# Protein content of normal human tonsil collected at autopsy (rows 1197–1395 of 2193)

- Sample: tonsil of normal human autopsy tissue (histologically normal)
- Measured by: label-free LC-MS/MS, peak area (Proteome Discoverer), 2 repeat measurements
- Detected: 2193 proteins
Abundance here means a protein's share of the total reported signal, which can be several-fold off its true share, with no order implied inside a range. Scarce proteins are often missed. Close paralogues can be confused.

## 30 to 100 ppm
ABI3BP (Target of Nesh-SH3); ACADM (Medium-chain specific acyl-CoA dehydrogenase, mitochondrial); AHSP (Alpha-hemoglobin-stabilizing protein); AK3 (GTP:AMP phosphotransferase AK3, mitochondrial); API5 (Apoptosis inhibitor 5); ARL8A (ADP-ribosylation factor-like protein 8A); ARL8B (ADP-ribosylation factor-like protein 8B); ATP2B1 (Plasma membrane calcium-transporting ATPase 1); ATP2B4 (Plasma membrane calcium-transporting ATPase 4); BCLAF1 (Bcl-2-associated transcription factor 1); BIN1 (Myc box-dependent-interacting protein 1); BIN2 (Bridging integrator 2); CNPY2 (Protein canopy homolog 2); CTSH (Pro-cathepsin H); DBNL (Drebrin-like protein); DLST (Dihydrolipoyllysine-residue succinyltransferase component of 2-oxoglutarate dehydrogenase complex, mitochondrial); DPP3 (Dipeptidyl peptidase 3); DYNLRB1 (Dynein light chain roadblock-type 1); EFEMP1 (EGF-containing fibulin-like extracellular matrix protein 1); EFHD2 (EF-hand domain-containing protein D2); EIF3L (Eukaryotic translation initiation factor 3 subunit L); EVL (Ena/VASP-like protein); FDPS (Farnesyl pyrophosphate synthase); GET3 (ATPase GET3); GRB2 (Growth factor receptor-bound protein 2); GSS (Glutathione synthetase); HACD3 (Very-long-chain (3R)-3-hydroxyacyl-CoA dehydratase 3).
HDLBP (Vigilin); HLA-F (HLA class I histocompatibility antigen, alpha chain F); HSD17B4 (Peroxisomal multifunctional enzyme type 2); INPP1 (Inositol polyphosphate 1-phosphatase); IQGAP2 (Ras GTPase-activating-like protein IQGAP2); ITPA (Inosine triphosphate pyrophosphatase); KCNAB2 (Voltage-gated potassium channel subunit beta-2); KIF5A (Kinesin heavy chain isoform 5A); KIF5C (Kinesin heavy chain isoform 5C); LGALS7 (Galectin-7); MAN2B1 (Lysosomal alpha-mannosidase); MARCKS (Myristoylated alanine-rich C-kinase substrate); MUC5B (Mucin-5B); MYOZ1 (Myozenin-1); NACA (Nascent polypeptide-associated complex subunit alpha, muscle-specific form); NDRG1 (Protein NDRG1); NIF3L1 (NIF3-like protein 1); PDS5A (Sister chromatid cohesion protein PDS5 homolog A); PML (Protein PML); PRKAR2B (cAMP-dependent protein kinase type II-beta regulatory subunit); PRPF8 (Pre-mRNA-processing-splicing factor 8); PRPSAP2 (Phosphoribosyl pyrophosphate synthase-associated protein 2); PSMB8 (Proteasome subunit beta type-8); PSMC2 (26S proteasome regulatory subunit 7); PSMD6 (26S proteasome non-ATPase regulatory subunit 6); RPS6KA1 (Ribosomal protein S6 kinase alpha-1); RPS6KA2 (Ribosomal protein S6 kinase alpha-2).
RRAS (Ras-related protein R-Ras); RRAS2 (Ras-related protein R-Ras2); SCFD1 (Sec1 family domain-containing protein 1); SCRN1 (Secernin-1); SF3B2 (Splicing factor 3B subunit 2); SFXN1 (Sideroflexin-1); SLC25A13 (Electrogenic aspartate/glutamate antiporter SLC25A13, mitochondrial); SND1 (Staphylococcal nuclease domain-containing protein 1); SNRPA (U1 small nuclear ribonucleoprotein A); SNRPB (Small nuclear ribonucleoprotein-associated proteins B and B'); SNRPB2 (U2 small nuclear ribonucleoprotein B''); SNX6 (Sorting nexin-6); TARDBP (TAR DNA-binding protein 43); TARS1 (Threonine--tRNA ligase 1, cytoplasmic); TBR1 (T-box brain protein 1); TM9SF2 (Transmembrane 9 superfamily member 2); TOP2B (DNA topoisomerase 2-beta); TPD52L2 (Tumor protein D54); ZYX (Zyxin).

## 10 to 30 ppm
ABHD10 (Palmitoyl-protein thioesterase ABHD10, mitochondrial); ABHD14B (Putative protein-lysine deacylase ABHD14B); ACAA1 (3-ketoacyl-CoA thiolase, peroxisomal); ACOT1 (Acyl-coenzyme A thioesterase 1); ADAR (Double-stranded RNA-specific adenosine deaminase); AKR1C1 (Aldo-keto reductase family 1 member C1); ANXA8 (Annexin A8); AP2B1 (AP-2 complex subunit beta); AP2M1 (AP-2 complex subunit mu); ARF6 (ADP-ribosylation factor 6); ARMT1 (Damage-control phosphatase ARMT1); BACC1 (BPTF-associated chromatin complex component 1); BCAT2 (Branched-chain-amino-acid aminotransferase, mitochondrial); BST2 (Bone marrow stromal antigen 2).
C8G (Complement component C8 gamma chain); CALD1 (Caldesmon); CARM1 (Histone-arginine methyltransferase CARM1); CBFB (Core-binding factor subunit beta); CFHR2 (Complement factor H-related protein 2); CHCHD2 (Coiled-coil-helix-coiled-coil-helix domain-containing protein 2); CHCHD3 (MICOS complex subunit MIC19); CLIC2 (Chloride intracellular channel protein 2); CLTA (Clathrin light chain A); COPS4 (COP9 signalosome complex subunit 4); CORO1C (Coronin-1C); CRLF3 (Cytokine receptor-like factor 3); CRYL1 (Lambda-crystallin homolog); CTTN (Src substrate cortactin).
DCK (Deoxycytidine kinase); DDX6 (Probable ATP-dependent RNA helicase DDX6); DNAJC8 (DnaJ homolog subfamily C member 8); DSTN (Destrin); EIF3J (Eukaryotic translation initiation factor 3 subunit J); ELMO1 (Engulfment and cell motility protein 1); EPHX2 (Bifunctional epoxide hydrolase 2); F11R (Junctional adhesion molecule A); FOLR2 (Folate receptor beta); FYN (Tyrosine-protein kinase Fyn); GAA (Lysosomal alpha-glucosidase); GART (Trifunctional purine biosynthetic protein adenosine-3); GCLC (Glutamate--cysteine ligase catalytic subunit); GFPT1 (Glutamine--fructose-6-phosphate aminotransferase [isomerizing] 1).
GFUS (GDP-L-fucose synthase); GPS1 (COP9 signalosome complex subunit 1); GREB1L (GREB1-like protein); GSTK1 (Glutathione S-transferase kappa 1); H1-10 (Histone H1.10); HDAC1 (Histone deacetylase 1); HEXB (Beta-hexosaminidase subunit beta); HMGN2 (Non-histone chromosomal protein HMG-17); HNRNPH3 (Heterogeneous nuclear ribonucleoprotein H3); IARS1 (Isoleucine--tRNA ligase, cytoplasmic); IMPDH2 (Inosine-5'-monophosphate dehydrogenase 2); ITIH3 (Inter-alpha-trypsin inhibitor heavy chain H3); KPNA3 (Importin subunit alpha-4); KPNA4 (Importin subunit alpha-3).
LBR (Delta(14)-sterol reductase LBR); LCK (Tyrosine-protein kinase Lck); LRPPRC (Leucine-rich PPR motif-containing protein, mitochondrial); LYN (Tyrosine-protein kinase Lyn); ME2 (NAD-dependent malic enzyme, mitochondrial); MPO (Myeloperoxidase); MPST (3-mercaptopyruvate sulfurtransferase); MTHFD1 (C-1-tetrahydrofolate synthase, cytoplasmic); NARS1 (Asparagine--tRNA ligase, cytoplasmic); NASP (Nuclear autoantigenic sperm protein); NDUFA7 (NADH dehydrogenase [ubiquinone] 1 alpha subcomplex subunit 7); NDUFS6 (NADH dehydrogenase [ubiquinone] iron-sulfur protein 6, mitochondrial); NOP58 (Nucleolar protein 58); NSUN2 (RNA cytosine C(5)-methyltransferase NSUN2).
PAFAH1B1 (Platelet-activating factor acetylhydrolase IB subunit beta); PBDC1 (Protein PBDC1); PDCD6 (Programmed cell death protein 6); PDS5B (Sister chromatid cohesion protein PDS5 homolog B); PECAM1 (Platelet endothelial cell adhesion molecule); PFDN4 (Prefoldin subunit 4); PPP2R2A (Serine/threonine-protein phosphatase 2A 55 kDa regulatory subunit B alpha isoform); PPP2R2D (Serine/threonine-protein phosphatase 2A 55 kDa regulatory subunit B delta isoform); PRKAR1A (cAMP-dependent protein kinase type I-alpha regulatory subunit); PRSS1 (Serine protease 1); PRSS3 (Trypsin-3); PSMC5 (26S proteasome regulatory subunit 8); PSME3 (Proteasome activator complex subunit 3); RAB18 (Ras-related protein Rab-18).
RAP2A (Ras-related protein Rap-2a); REEP5 (Receptor expression-enhancing protein 5); ROCK1 (Rho-associated protein kinase 1); ROCK2 (Rho-associated protein kinase 2); RPA2 (Replication protein A 32 kDa subunit); RPS27 (Small ribosomal subunit protein eS27); RPS6KA3 (Ribosomal protein S6 kinase alpha-3); RTRAF (RNA transcription, translation and transport factor protein); RUVBL2 (RuvB-like 2); SARS2 (Serine--tRNA ligase, mitochondrial); SCP2 (Sterol carrier protein 2); SCPEP1 (Retinoid-inducible serine carboxypeptidase); SEC24C (Protein transport protein Sec24C); SEC61A2 (Protein transport protein Sec61 subunit alpha isoform 2).
SERPINB1 (Leukocyte elastase inhibitor); SERPINB13 (Serpin B13); SF3A1 (Splicing factor 3A subunit 1); SLC25A1 (Tricarboxylate transport protein, mitochondrial); SLC25A11 (Mitochondrial 2-oxoglutarate/malate carrier protein); SLC25A12 (Electrogenic aspartate/glutamate antiporter SLC25A12, mitochondrial); SLIRP (SRA stem-loop-interacting RNA-binding protein, mitochondrial); SMARCC2 (SWI/SNF complex subunit SMARCC2); SNX5 (Sorting nexin-5); SRC (Proto-oncogene tyrosine-protein kinase Src); SRP72 (Signal recognition particle subunit SRP72); SRSF1 (Serine/arginine-rich splicing factor 1); SSR1 (Translocon-associated protein subunit alpha); STING1 (Stimulator of interferon genes protein).
STK4 (Serine/threonine-protein kinase 4); TCOF1 (Treacle protein); TLE3 (Transducin-like enhancer protein 3); TMPRSS13 (Transmembrane protease serine 13); TOR1AIP1 (Torsin-1A-interacting protein 1); TSTD1 (Thiosulfate:glutathione sulfurtransferase); UBA2 (SUMO-activating enzyme subunit 2); UBE2M (NEDD8-conjugating enzyme Ubc12); UBTF (Nucleolar transcription factor 1); UGGT1 (UDP-glucose:glycoprotein glucosyltransferase 1); USP14 (Ubiquitin carboxyl-terminal hydrolase 14); USP7 (Ubiquitin carboxyl-terminal hydrolase 7); VPS4B (Vacuolar protein sorting-associated protein 4B); YES1 (Tyrosine-protein kinase Yes).